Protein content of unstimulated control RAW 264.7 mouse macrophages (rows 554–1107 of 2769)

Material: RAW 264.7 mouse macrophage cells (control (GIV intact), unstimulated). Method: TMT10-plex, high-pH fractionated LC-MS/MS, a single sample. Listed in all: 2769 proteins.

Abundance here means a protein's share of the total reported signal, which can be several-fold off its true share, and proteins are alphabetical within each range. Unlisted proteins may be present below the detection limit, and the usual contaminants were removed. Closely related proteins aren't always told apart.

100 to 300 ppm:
- Abcd3, ATP-binding cassette sub-family D member 3
- Abcf1, ATP-binding cassette sub-family F member 1
- Acaa2, 3-ketoacyl-CoA thiolase, mitochondrial
- Acadl, Long-chain specific acyl-CoA dehydrogenase, mitochondrial
- Acadvl, Very long-chain specific acyl-CoA dehydrogenase, mitochondrial
- Acly, ATP-citrate synthase
- Aco1, Cytoplasmic aconitate hydratase
- Acod1, Cis-aconitate decarboxylase
- Acp2, Lysosomal acid phosphatase
- Actn1, Alpha-actinin-1
- Adgre5, Adhesion G protein-coupled receptor E5
- Adprh, ADP-ribosylhydrolase ARH1
- Adss1, Adenylosuccinate synthetase isozyme 1
- Aga, N(4)-(beta-N-acetylglucosaminyl)-L-asparaginase
- Agfg1, Arf-GAP domain and FG repeat-containing protein 1
- Ahcy, Adenosylhomocysteinase
- AI607873, Protein AI607873
- Aifm1, Apoptosis-inducing factor 1, mitochondrial
- Aimp1, Aminoacyl tRNA synthase complex-interacting multifunctional protein 1
- Ak3, GTP:AMP phosphotransferase AK3, mitochondrial
- Aldoa, Fructose-bisphosphate aldolase A
- Anxa11, Annexin A11
- Ap1b1, AP-1 complex subunit beta-1
- Ap1g1, AP-1 complex subunit gamma-1
- Ap2b1, AP-2 complex subunit beta
- Ap3m1, AP-3 complex subunit mu-1
- Apbb1ip, Amyloid beta A4 precursor protein-binding family B member 1-interacting protein
- Apmap, Adipocyte plasma membrane-associated protein
- Apoo, MICOS complex subunit Mic26
- Apool, MICOS complex subunit Mic27
- Aprt, Adenine phosphoribosyltransferase
- Arcn1, Coatomer subunit delta
- Arfgap1, ADP-ribosylation factor GTPase-activating protein 1
- Arhgap1, Rho GTPase-activating protein 1
- Arhgap9, Protein Arhgap9
- Arpc3, Actin-related protein 2/3 complex subunit 3
- Asl, Argininosuccinate lyase
- Ass1, Argininosuccinate synthase
- Atg3, Ubiquitin-like-conjugating enzyme ATG3
- Atic, Bifunctional purine biosynthesis protein ATIC
- Atp5mg, ATP synthase F(0) complex subunit g, mitochondrial
- Atp5pb, ATP synthase peripheral stalk subunit b, mitochondrial
- Atp5pd, ATP synthase peripheral stalk subunit d, mitochondrial
- Atp6ap2, Renin receptor
- Atp6v1c1, V-type proton ATPase subunit C 1
- Atp6v1e1, V-type proton ATPase subunit E 1
- Atxn2l, Ataxin-2-like protein
- Baiap2, BAR/IMD domain-containing adapter protein 2
- Bin2, Bridging integrator 2
- Blnk, B-cell linker protein
- Blvrb, Flavin reductase (NADPH)
- Bphl, Serine hydrolase BPHL
- Brd2, Bromodomain-containing protein 2
- Brd4, Bromodomain-containing protein 4
- Bzw1, eIF5-mimic protein 2
- C4b, Complement C4-B
- Cacybp, Calcyclin-binding protein
- Capns1, Calpain small subunit 1
- Casp1, Caspase-1
- Cbfb, Core-binding factor subunit beta
- Cbx3, Chromobox protein homolog 3
- Ccar1, Cell division cycle and apoptosis regulator protein 1
- Ccdc124, Coiled-coil domain-containing protein 124
- Cct3, T-complex protein 1 subunit gamma
- Cct6a, T-complex protein 1 subunit zeta
- Cct7, T-complex protein 1 subunit eta
- Cct8, T-complex protein 1 subunit theta
- Cd2ap, CD2-associated protein
- Cd36, Platelet glycoprotein 4
- Cd68, Macrosialin
- Cdc37, Hsp90 co-chaperone Cdc37
- Cdc5l, Cell division cycle 5-like protein
- Celf2, CUGBP Elav-like family member 2
- Chd4, Chromodomain-helicase-DNA-binding protein 4
- Chmp2a, Charged multivesicular body protein 2a
- Chmp4b, Charged multivesicular body protein 4b
- Cnpy4, Protein canopy homolog 4
- Colgalt1, Procollagen galactosyltransferase 1
- Comt, Catechol O-methyltransferase
- Coro7, Coronin-7
- Cox6b1, Cytochrome c oxidase subunit 6B1
- Cpq, Carboxypeptidase Q
- Cpsf6, Cleavage and polyadenylation specificity factor subunit 6
- Cpsf7, Cleavage and polyadenylation specificity factor subunit 7
- Creld2, Protein disulfide isomerase Creld2
- Crip1, Cysteine-rich protein 1
- Csde1, Cold shock domain-containing protein E1
- Csnk2a1, Casein kinase II subunit alpha
- Ctsk, Cathepsin K
- Cttn, Src substrate cortactin
- Cyb5r1, NADH-cytochrome b5 reductase 1
- Cyb5r3, NADH-cytochrome b5 reductase 3
- Cybc1, Cytochrome b-245 chaperone 1
- Cycs, Cytochrome c, somatic
- Dars1, Aspartate--tRNA ligase, cytoplasmic
- Dazap1, DAZ-associated protein 1
- Dctn1, Dynactin subunit 1
- Dctn4, Dynactin subunit 4
- Ddrgk1, DDRGK domain-containing protein 1
- Ddx17, Probable ATP-dependent RNA helicase DDX17
- Ddx3x, ATP-dependent RNA helicase DDX3X
- Ddx42, ATP-dependent RNA helicase DDX42
- Ddx46, Probable ATP-dependent RNA helicase DDX46
- Decr1, 2,4-dienoyl-CoA reductase [(3E)-enoyl-CoA-producing], mitochondrial
- Dek, Protein DEK
- Denr, Density-regulated protein
- Dhrs1, Dehydrogenase/reductase SDR family member 1
- Dhrs4, Dehydrogenase/reductase SDR family member 4
- Dnaja1, DnaJ homolog subfamily A member 1
- Dnaja2, DnaJ homolog subfamily A member 2
- Dnaja3, DnaJ homolog subfamily A member 3, mitochondrial
- Dnm2, Dynamin-2
- Dnmt3a, DNA (cytosine-5)-methyltransferase 3A
- Dpm1, Dolichol-phosphate mannosyltransferase subunit 1
- Dstn, Destrin
- Dync1i1, Cytoplasmic dynein 1 intermediate chain 1
- Dync1i2, Cytoplasmic dynein 1 intermediate chain 2
- Ear6, Ear6 protein
- Ech1, Delta(3,5)-Delta(2,4)-dienoyl-CoA isomerase, mitochondrial
- Eea1, Early endosome antigen 1
- Ehd1, EH domain-containing protein 1
- Eif2s1, Eukaryotic translation initiation factor 2 subunit 1
- Eif2s2, Eukaryotic translation initiation factor 2 subunit 2
- Eif3b, Eukaryotic translation initiation factor 3 subunit B
- Eif3c, Eukaryotic translation initiation factor 3 subunit C
- Eif3d, Eukaryotic translation initiation factor 3 subunit D
- Eif3f, Eukaryotic translation initiation factor 3 subunit F
- Eif3g, Eukaryotic translation initiation factor 3 subunit G
- Eif3h, Eukaryotic translation initiation factor 3 subunit H
- Eif3i, Eukaryotic translation initiation factor 3 subunit I
- Eif3j1, Eukaryotic translation initiation factor 3 subunit J-A
- Eif4e, Eukaryotic translation initiation factor 4E
- Eif4g1, Eukaryotic translation initiation factor 4 gamma 1
- Eif4h, Eukaryotic translation initiation factor 4H
- Eif5, Eukaryotic translation initiation factor 5
- Eif5a, Eukaryotic translation initiation factor 5A-1
- Emc2, ER membrane protein complex subunit 2
- Epb41l1, Band 4.1-like protein 1
- Eprs1, Bifunctional glutamate/proline--tRNA ligase
- Eps15, Epidermal growth factor receptor substrate 15
- Eps8, Epidermal growth factor receptor kinase substrate 8
- Erap1, Endoplasmic reticulum aminopeptidase 1
- Erh, Enhancer of rudimentary homolog
- Erlec1, Endoplasmic reticulum lectin 1
- Erlin2, Erlin-2
- Ero1a, ERO1-like protein alpha
- Etf1, Eukaryotic peptide chain release factor subunit 1
- Ethe1, Persulfide dioxygenase ETHE1, mitochondrial
- Ewsr1, RNA-binding protein EWS
- F13a1, Coagulation factor XIII A chain
- Fabp7, Fatty acid-binding protein, brain
- Faim, Fas apoptotic inhibitory molecule 1
- Farsa, Phenylalanine--tRNA ligase alpha subunit
- Fbl, rRNA 2'-O-methyltransferase fibrillarin
- Fip1l1, Pre-mRNA 3'-end-processing factor FIP1
- Fkbp15, FK506-binding protein 15
- Fkbp3, Peptidyl-prolyl cis-trans isomerase FKBP3
- Fkbp4, Peptidyl-prolyl cis-trans isomerase FKBP4
- Fkbp8, Peptidyl-prolyl cis-trans isomerase FKBP8
- Fth1, Ferritin heavy chain
- Ftl1, Ferritin light chain 1
- Fundc2, FUN14 domain-containing protein 2
- G3bp1, Ras GTPase-activating protein-binding protein 1
- G3bp2, Ras GTPase-activating protein-binding protein 2
- Gabarap, Gamma-aminobutyric acid receptor-associated protein
- Galc, Galactocerebrosidase
- Gas7, Growth arrest-specific protein 7
- Gatd3, Glutamine amidotransferase-like class 1 domain-containing protein 3, mitochondrial
- Gba1, Lysosomal acid glucosylceramidase
- Get3, ATPase GET3
- Ggh, Gamma-glutamyl hydrolase
- Gla, Alpha-galactosidase A
- Glod4, Glyoxalase domain-containing protein 4
- Gm17669, Protein Gm17669
- Gm20431, Protein Gm20431
- Gmfb, Glia maturation factor beta
- Gorasp2, Golgi reassembly-stacking protein 2
- Got1, Aspartate aminotransferase, cytoplasmic
- Grpel1, GrpE protein homolog 1, mitochondrial
- Gsto1, Glutathione S-transferase omega-1
- Gtpbp4, GTP-binding protein 4
- H2-K1, H-2 class I histocompatibility antigen, K-B alpha chain
- H2ac20, Histone H2A type 2-C
- Hcfc1, Host cell factor 1
- Hck, Tyrosine-protein kinase HCK
- Hdgf, Hepatoma-derived growth factor
- Hdgfl2, Hepatoma-derived growth factor-related protein 2
- Hebp1, Heme-binding protein 1
- Hibadh, 3-hydroxyisobutyrate dehydrogenase, mitochondrial
- Hip1, Huntingtin-interacting protein 1
- Hmgcl, Hydroxymethylglutaryl-CoA lyase, mitochondrial
- Hmgn1, Non-histone chromosomal protein HMG-14
- Hnrnpa0, Heterogeneous nuclear ribonucleoprotein A0
- Hnrnpa3, Heterogeneous nuclear ribonucleoprotein A3
- Hnrnph1, Heterogeneous nuclear ribonucleoprotein H
- Hnrnph2, Heterogeneous nuclear ribonucleoprotein H2
- Hnrnph3, MCG11326 isoform CRA_a
- Hnrnpr, Heterogeneous nuclear ribonucleoprotein R
- Hnrnpul1, Heterogeneous nuclear ribonucleoprotein U-like protein 1
- Hprt1, Hypoxanthine-guanine phosphoribosyltransferase
- Hsd17b12, Very-long-chain 3-oxoacyl-CoA reductase
- Htatsf1, 17S U2 SnRNP complex component HTATSF1
- Htra1, Serine protease HTRA1
- Htra2, Serine protease HTRA2, mitochondrial
- Idh3a, Isocitrate dehydrogenase [NAD] subunit alpha, mitochondrial
- Idh3b, Isocitrate dehydrogenase
- Ik, Protein Red
- Il1a, Interleukin-1 alpha
- Il1rn, Interleukin-1 receptor antagonist protein
- Ilf3, Interleukin enhancer-binding factor 3
- Iscu, Iron-sulfur cluster assembly enzyme ISCU
- Ist1, IST1 homolog
- Itpr2, Inositol 1,4,5-trisphosphate-gated calcium channel ITPR2
- Itsn2, Intersectin-2
- Ivd, Isovaleryl-CoA dehydrogenase, mitochondrial
- Kgd4, Alpha-ketoglutarate dehydrogenase component 4
- Khdrbs1, KH domain-containing, RNA-binding, signal transduction-associated protein 1
- Kif13b, Protein Kif13b
- Krt8, Keratin, type II cytoskeletal 8
- Lamtor3, Ragulator complex protein LAMTOR3
- Larp1, La-related protein 1
- Lgals9, Galectin-9
- Lipa, Lysosomal acid lipase/cholesteryl ester hydrolase
- Lnpep, Leucyl-cystinyl aminopeptidase
- Lonp1, Lon protease homolog, mitochondrial
- Lrrc25, Leucine-rich repeat-containing protein 25
- Lrrfip1, Leucine-rich repeat flightless-interacting protein 1
- Luc7l3, Luc7-like protein 3
- Ly9, T-lymphocyte surface antigen Ly-9
- Magohb, Protein mago nashi homolog 2
- Manf, Mesencephalic astrocyte-derived neurotrophic factor
- Mapk3, Mitogen-activated protein kinase 3
- Mapre1, Microtubule-associated protein RP/EB family member 1
- Mapre2, Microtubule-associated protein RP/EB family member 2
- Mcl1, Induced myeloid leukemia cell differentiation protein Mcl-1 homolog
- Mcpt4, Mast cell protease 4
- Meaf6, Chromatin modification-related protein MEAF6
- Mfap1, Microfibrillar-associated protein 1
- Micos13, MICOS complex subunit MIC13
- Mif, Macrophage migration inhibitory factor
- Mpst, 3-mercaptopyruvate sulfurtransferase
- Mrc1, Macrophage mannose receptor 1
- Mrpl16, Large ribosomal subunit protein uL16m
- Msra, Mitochondrial peptide methionine sulfoxide reductase
- Mthfd2, Bifunctional methylenetetrahydrofolate dehydrogenase/cyclohydrolase, mitochondrial
- Myef2, Myelin expression factor 2
- Myo1c, Unconventional myosin-Ic
- Myo5a, Unconventional myosin-Va
- Myo9b, Unconventional myosin-IXb
- Naga, Alpha-N-acetylgalactosaminidase
- Naglu, Alpha-N-acetylglucosaminidase
- Nap1l4, Nucleosome assembly protein 1-like 4
- Nasp, Nuclear autoantigenic sperm protein
- Naxd, ATP-dependent (S)-NAD(P)H-hydrate dehydratase
- Ncf4, Neutrophil cytosol factor 4
- Ndufa12, NADH dehydrogenase [ubiquinone] 1 alpha subcomplex subunit 12
- Ndufa13, NADH dehydrogenase [ubiquinone] 1 alpha subcomplex subunit 13
- Ndufa9, NADH dehydrogenase [ubiquinone] 1 alpha subcomplex subunit 9, mitochondrial
- Ndufaf2, NADH dehydrogenase [ubiquinone] 1 alpha subcomplex assembly factor 2
- Ndufb11, NADH dehydrogenase [ubiquinone] 1 beta subcomplex subunit 11, mitochondrial
- Ndufs6, NADH dehydrogenase [ubiquinone] iron-sulfur protein 6, mitochondrial
- Necap2, Adaptin ear-binding coat-associated protein 2
- Nes, Nestin
- Nfu1, NFU1 iron-sulfur cluster scaffold homolog, mitochondrial
- Nhlrc3, NHL repeat-containing protein 3
- Niban2, Protein Niban 2
- Nmt1, Glycylpeptide N-tetradecanoyltransferase 1
- Nolc1, Nucleolar and coiled-body phosphoprotein 1
- Nploc4, Nuclear protein localization protein 4 homolog
- Npm1, Nucleophosmin
- Nptn, Neuroplastin
- Nt5c, 5'(3')-deoxyribonucleotidase, cytosolic type
- Nucks1, Nuclear ubiquitous casein and cyclin-dependent kinase substrate 1
- Nudt21, Cleavage and polyadenylation specificity factor subunit 5
- Nudt9, ADP-ribose pyrophosphatase, mitochondrial
- Numa1, Nuclear mitotic apparatus protein 1
- Ola1, Obg-like ATPase 1
- Opa1, Dynamin-like GTPase OPA1, mitochondrial
- Osbpl9, Oxysterol-binding protein-related protein 9
- Pa2g4, Proliferation-associated protein 2G4
- Paf1, RNA polymerase II-associated factor 1 homolog
- Pafah1b1, Platelet-activating factor acetylhydrolase IB subunit beta
- Pals2, Protein PALS2
- Parp1, Poly [ADP-ribose] polymerase 1
- Pbdc1, Protein PBDC1
- Pcnp, PEST proteolytic signal-containing nuclear protein
- Pcyox1, Prenylcysteine oxidase 1
- Pdap1, 28 kDa heat- and acid-stable phosphoprotein
- Pdcl3, Phosducin-like protein 3
- Pdha1, Pyruvate dehydrogenase E1 component subunit alpha, somatic form, mitochondrial
- Pdhb, Pyruvate dehydrogenase E1 component subunit beta, mitochondrial
- Pdhx, Pyruvate dehydrogenase protein X component, mitochondrial
- Pdlim5, PDZ and LIM domain protein 5
- Pdxk, Pyridoxal kinase
- Pex14, Peroxisomal membrane protein PEX14
- Pfkp, ATP-dependent 6-phosphofructokinase, platelet type
- Pgrmc1, Membrane-associated progesterone receptor component 1
- Picalm, Phosphatidylinositol-binding clathrin assembly protein
- Pip4k2a, Phosphatidylinositol 5-phosphate 4-kinase type-2 alpha
- Plbd1, Phospholipase B-like 1
- Pld3, 5'-3' exonuclease PLD3
- Pld4, 5'-3' exonuclease PLD4
- Plek, Pleckstrin
- Plin3, Perilipin-3
- Plxnb2, Plexin-B2
- Pnn, Pinin
- Pnp, Purine nucleoside phosphorylase
- Poglut1, Protein O-glucosyltransferase 1
- Pon2, Serum paraoxonase/arylesterase 2
- Pon3, Serum paraoxonase/lactonase 3
- Ppa1, Inorganic pyrophosphatase
- Ppp1r12a, Protein phosphatase 1 regulatory subunit 12A
- Ppp1r18, Phostensin
- Ppp1r7, Protein phosphatase 1 regulatory subunit 7
- Ppp1r9b, Neurabin-2
- Ppt2, Lysosomal thioesterase PPT2
- Prcp, Lysosomal Pro-X carboxypeptidase
- Prdx3, Thioredoxin-dependent peroxide reductase, mitochondrial
- Prdx4, Peroxiredoxin-4
- Prdx5, Peroxiredoxin-5, mitochondrial
- Prp4k, Serine/threonine-protein kinase PRP4 homolog
- Prpf19, Pre-mRNA-processing factor 19
- Prpf3, U4/U6 small nuclear ribonucleoprotein Prp3
- Prrc1, Protein PRRC1
- Prxl2a, Peroxiredoxin-like 2A
- Psip1, PC4 and SFRS1-interacting protein
- Psma2, Proteasome subunit alpha type-2
- Psmb1, Proteasome subunit beta type-1
- Psmb10, Proteasome subunit beta type-10
- Psmb3, Proteasome subunit beta type-3
- Psmb4, Proteasome subunit beta type-4
- Psmb6, Proteasome subunit beta type-6
- Psmb8, Proteasome subunit beta type-8
- Psmc5, 26S proteasome regulatory subunit 8
- Psmc6, 26S proteasome regulatory subunit 10B
- Psmd11, 26S proteasome non-ATPase regulatory subunit 11
- Psmd14, 26S proteasome non-ATPase regulatory subunit 14
- Psmd3, 26S proteasome non-ATPase regulatory subunit 3
- Psmd4, 26S proteasome non-ATPase regulatory subunit 4
- Psme1, Proteasome activator complex subunit 1
- Ptges3, Prostaglandin E synthase 3
- Ptgs2, Prostaglandin G/H synthase 2
- Ptpn1, Tyrosine-protein phosphatase non-receptor type 1
- Pygl, Glycogen phosphorylase, liver form
- Rab2a, Ras-related protein Rab-2A
- Rad23b, UV excision repair protein RAD23 homolog B
- Rae1, mRNA export factor
- Ralb, Ras-related protein Ral-B
- Ran, GTP-binding nuclear protein Ran
- Rbm14, RNA-binding protein 14
- Rbm15, RNA-binding protein 15
- Rbm28, RNA-binding protein 28
- Rbm3, RNA-binding protein 3
- Rbm39, RNA-binding protein 39
- Rbm8a, RNA-binding protein 8A
- Rbmx, RNA-binding motif protein, X chromosome
- Rcn1, Reticulocalbin-1
- Rdx, Radixin
- Rgs10, Regulator of G-protein signaling 10
- Rhog, Rho-related GTP-binding protein RhoG
- Rnaset2, Ribonuclease T2
- Rnf13, E3 ubiquitin-protein ligase RNF13
- Rnps1, RNA-binding protein with serine-rich domain 1
- Rpl10a, Large ribosomal subunit protein uL1
- Rpl11, Large ribosomal subunit protein uL5
- Rpl15, Large ribosomal subunit protein eL15
- Rpl24, Large ribosomal subunit protein eL24
- Rpl32, Large ribosomal subunit protein eL32
- Rpl37, Large ribosomal subunit protein eL37
- Rpn2, Dolichyl-diphosphooligosaccharide--protein glycosyltransferase subunit 2
- Rps10, Small ribosomal subunit protein eS10
- Rps12, Small ribosomal subunit protein eS12
- Rps16, Small ribosomal subunit protein uS9
- Rps21, Small ribosomal subunit protein eS21
- Rps26, Small ribosomal subunit protein eS26
- Rps27a, Ubiquitin-ribosomal protein eS31 fusion protein
- Rps28, Small ribosomal subunit protein eS28
- Rps5, Small ribosomal subunit protein uS7
- Rsu1, Ras suppressor protein 1
- Rtn4, Reticulon-4
- S100a10, Protein S100-A10
- Samhd1, Deoxynucleoside triphosphate triphosphohydrolase SAMHD1
- Sap18, Histone deacetylase complex subunit SAP18
- Sars1, Serine--tRNA ligase, cytoplasmic
- Sart1, U4/U6.U5 tri-snRNP-associated protein 1
- Sdcbp, Syntenin-1
- Sdf2l1, Stromal cell-derived factor 2-like protein 1
- Sdf4, 45 kDa calcium-binding protein
- Sdha, Succinate dehydrogenase [ubiquinone] flavoprotein subunit, mitochondrial
- Septin7, Septin-7
- Septin9, Septin-9
- Sf1, Splicing factor 1
- Sf3b4, Splicing factor 3B subunit 4
- Sgpl1, Sphingosine-1-phosphate lyase 1
- Sgsh, Heparan N-sulfatase
- Sh3bgrl3, SH3 domain-binding glutamic acid-rich-like protein 3
- Sh3kbp1, SH3 domain-containing kinase-binding protein 1
- Sh3pxd2b, SH3 and PX domain-containing protein 2B
- Sirt2, NAD-dependent protein deacetylase sirtuin-2
- Skap2, Src kinase-associated phosphoprotein 2
- Slc25a11, Mitochondrial 2-oxoglutarate/malate carrier protein
- Slc25a12, Electrogenic aspartate/glutamate antiporter SLC25A12, mitochondrial
- Slc25a3, Solute carrier family 25 member 3
- Sltm, SAFB-like transcription modulator
- Smarca4, SWI/SNF-related matrix-associated actin-dependent regulator of chromatin subfamily A member 4
- Smarca5, SWI/SNF-related matrix-associated actin-dependent regulator of chromatin subfamily A member 5
- Smarcd2, SWI/SNF-related matrix-associated actin-dependent regulator of chromatin subfamily D member 2
- Smarce1, SWI/SNF-related matrix-associated actin-dependent regulator of chromatin subfamily E member 1
- Smc1a, Structural maintenance of chromosomes protein 1A
- Smc3, Structural maintenance of chromosomes protein 3
- Snap29, Synaptosomal-associated protein 29
- Snrpb2, U2 small nuclear ribonucleoprotein B''
- Snrpd3, Small nuclear ribonucleoprotein Sm D3
- Snx3, Sorting nexin-3
- Son, Protein SON
- Spag7, Sperm-associated antigen 7
- Spp1, Osteopontin
- Sqor, Sulfide:quinone oxidoreductase, mitochondrial
- Sqstm1, Sequestosome-1
- Sri, Sorcin
- Srp54, Signal recognition particle subunit SRP54
- Srpra, Signal recognition particle receptor subunit alpha
- Srrm1, Serine/arginine repetitive matrix protein 1
- Srsf10, Serine/arginine-rich splicing factor 10
- Srsf11, Protein Srsf11
- Srsf3, Serine/arginine-rich splicing factor 3
- Srsf4, Serine/arginine-rich splicing factor 4
- Srsf5, Serine/arginine-rich splicing factor 5
- Srsf9, Serine/arginine-rich splicing factor 9
- Ssr2, Translocon-associated protein subunit beta
- Ssrp1, FACT complex subunit SSRP1
- Stam2, Signal transducing adapter molecule 2
- Stk10, Serine/threonine-protein kinase 10
- Strap, Serine-threonine kinase receptor-associated protein
- Strn, Striatin
- Sucla2, Succinate--CoA ligase [ADP-forming] subunit beta, mitochondrial
- Suclg1, Succinate--CoA ligase [ADP/GDP-forming] subunit alpha, mitochondrial
- Suclg2, Succinate--CoA ligase [GDP-forming] subunit beta, mitochondrial
- Sugt1, Protein SGT1 homolog
- Sumf2, Inactive C-alpha-formylglycine-generating enzyme 2
- Supt5h, Transcription elongation factor SPT5
- Tapbp, Tapasin
- Tbcb, Tubulin-folding cofactor B
- Tcp1, T-complex protein 1 subunit alpha
- Tfam, Transcription factor A, mitochondrial
- Tfrc, Transferrin receptor protein 1
- Tgm2, Protein-glutamine gamma-glutamyltransferase 2
- Timm44, Mitochondrial import inner membrane translocase subunit TIM44
- Tmed10, Transmembrane emp24 domain-containing protein 10
- Tmed2, Transmembrane emp24 domain-containing protein 2
- Tmed3, Transmembrane emp24 domain-containing protein 3
- Tmed5, Transmembrane emp24 domain-containing protein 5
- Tmf1, TATA element modulatory factor
- Tmpo, Lamina-associated polypeptide 2, isoforms alpha/zeta
- Tmsb4x, Thymosin beta-4
- Tollip, Toll-interacting protein
- Tomm34, Mitochondrial import receptor subunit TOM34
- Top2b, DNA topoisomerase 2-beta
- Tpd52l2, Tumor protein D54
- Tpm1, Tropomyosin alpha-1 chain
- Tpm2, Tropomyosin beta chain
- Tpp1, Tripeptidyl-peptidase 1
- Tppp3, Tubulin polymerization-promoting protein family member 3
- Trap1, Heat shock protein 75 kDa, mitochondrial
- Trip11, Protein Trip11
- Twf1, Twinfilin-1
- Twf2, Twinfilin-2
- Txnl1, Thioredoxin-like protein 1
- U2af1, Splicing factor U2AF 35 kDa subunit
- U2af2, Splicing factor U2AF 65 kDa subunit
- U2surp, U2 snRNP-associated SURP motif-containing protein
- Uba1, Ubiquitin-like modifier-activating enzyme 1
- Ubap2l, Ubiquitin-associated protein 2-like
- Ube2n, Ubiquitin-conjugating enzyme E2 N
- Ubxn1, UBX domain-containing protein 1
- Ufc1, Ubiquitin-fold modifier-conjugating enzyme 1
- Ufl1, E3 UFM1-protein ligase 1
- Uqcrh, Cytochrome b-c1 complex subunit 6, mitochondrial
- Vasp, Vasodilator-stimulated phosphoprotein
- Vps26a, Vacuolar protein sorting-associated protein 26A
- Vps26b, Vacuolar protein sorting-associated protein 26B
- Vps4b, Vacuolar protein sorting-associated protein 4B
- Vwa5a, von Willebrand factor A domain-containing protein 5A
- Washc3, WASH complex subunit 3
- Wbp2, WW domain-binding protein 2
- Yars1, Tyrosine--tRNA ligase, cytoplasmic
- Yme1l1, ATP-dependent zinc metalloprotease YME1L1
- Ywhaq, 14-3-3 protein theta
- Zc3h18, Zinc finger CCCH domain-containing protein 18

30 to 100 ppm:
- Acot8, Acyl-coenzyme A thioesterase 8
- Acp5, Tartrate-resistant acid phosphatase type 5
- Afdn, Afadin
- Atp6v0d2, V-type proton ATPase subunit d 2
- Ccdc47, PAT complex subunit CCDC47
- Cep162, Centrosomal protein of 162 kDa
- Chmp5, Charged multivesicular body protein 5
- Clic4, Chloride intracellular channel protein 4
- Cnn2, Calponin-2
- Ddx23, MCG18410 isoform CRA_a
- Ebna1bp2, Probable rRNA-processing protein EBP2
- Eps15l1, Epidermal growth factor receptor substrate 15-like 1
- Fam177a1, Protein FAM177A1
- Fam210a, Protein FAM210A
- Fam50a, Protein FAM50A
- Fxr1, RNA-binding protein FXR1
- Gapdh, Glyceraldehyde-3-phosphate dehydrogenase
- Gripap1, GRIP1-associated protein 1
- Gsr, Glutathione reductase, mitochondrial
- Ifi204, Interferon-activable protein 204
- Igf2r, Cation-independent mannose-6-phosphate receptor
- Kcnab2, Voltage-gated potassium channel subunit beta-2
- Lamtor2, Ragulator complex protein LAMTOR2
- Lap3, Cytosol aminopeptidase
- Lsm14a, Protein LSM14 homolog A
- Lsm4, U6 snRNA-associated Sm-like protein LSm4
- Map2k1, Dual specificity mitogen-activated protein kinase kinase 1
- Marcksl1, MARCKS-related protein
- Mecp2, Methyl-CpG-binding protein 2
- Mphosph10, U3 small nucleolar ribonucleoprotein protein MPP10
- Mrpl41, Large ribosomal subunit protein mL41
- Myh11, Myosin-11
- Ncstn, Nicastrin
- Ndufa11, NADH dehydrogenase [ubiquinone] 1 alpha subcomplex subunit 11
- Ndufb3, NADH dehydrogenase [ubiquinone] 1 beta subcomplex subunit 3
- Ndufs7, NADH dehydrogenase [ubiquinone] iron-sulfur protein 7, mitochondrial
- Ociad1, OCIA domain-containing protein 1
- Ostm1, Osteopetrosis-associated transmembrane protein 1
- Oxr1, Oxidation resistance protein 1
- Oxsr1, Serine/threonine-protein kinase OSR1
- P4ha1, Prolyl 4-hydroxylase subunit alpha-1
- Pabpc1, Polyadenylate-binding protein 1
- Palm, Paralemmin-1
- Pccb, Propionyl-CoA carboxylase beta chain, mitochondrial
- Pcyt1a, Choline-phosphate cytidylyltransferase A
- Ppig, Peptidyl-prolyl cis-trans isomerase G
- Prpf31, U4/U6 small nuclear ribonucleoprotein Prp31
- Psmb5, Proteasome subunit beta type-5
- Rab18, Ras-related protein Rab-18
- Rad21, Double-strand-break repair protein rad21 homolog
- Rap1b, Ras-related protein Rap-1b
- Rbm10, RNA-binding protein 10
- Siglec1, Sialoadhesin
- Slc25a13, Electrogenic aspartate/glutamate antiporter SLC25A13, mitochondrial
- Slc3a2, Amino acid transporter heavy chain SLC3A2
- Spr, Sepiapterin reductase
- Stk4, Serine/threonine-protein kinase 4
- Tfe3, Transcription factor E3
- Tfg, Protein Tfg
- Thoc2, THO complex subunit 2
- Timm8a1, Mitochondrial import inner membrane translocase subunit Tim8 A
- Tom1, Target of Myb1 membrane trafficking protein
- Wipf1, WAS/WASL-interacting protein family member 1
- Ylpm1, YLP motif-containing protein 1
- Ywhab, 14-3-3 protein beta/alpha